## F6W6B2, Ig-like domain-containing protein, Macaca mulatta

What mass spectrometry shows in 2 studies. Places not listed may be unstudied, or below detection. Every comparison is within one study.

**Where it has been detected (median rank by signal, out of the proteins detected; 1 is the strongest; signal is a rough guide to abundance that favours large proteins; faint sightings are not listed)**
- cerebrospinal fluid | #380 of 750 (1 study)
- femoral vein | #1500 of 3300 (1 study)
- carotid artery | #1900 of 4500 (1 study)
- stomach | #2400 of 6600 (1 study)
- thymus | #2700 of 6800 (1 study)
- ileocecum | #2700 of 5300 (1 study)
- cecum | #3000 of 6500 (1 study)
- duodenum | #3300 of 5900 (1 study)
- uterus | #3100 of 4800 (1 study)
- fallopian tube | #3700 of 6400 (1 study)
- adrenal gland | #4800 of 7100 (1 study)

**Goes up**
- aortic arch of female rhesus macaques; elderly (23-27 years) vs juvenile (3 years): 4.4× (n=4)
- aortic arch of female rhesus macaques; elderly (23-27 years) vs young adult (7-8 years): 3.4× (n=4)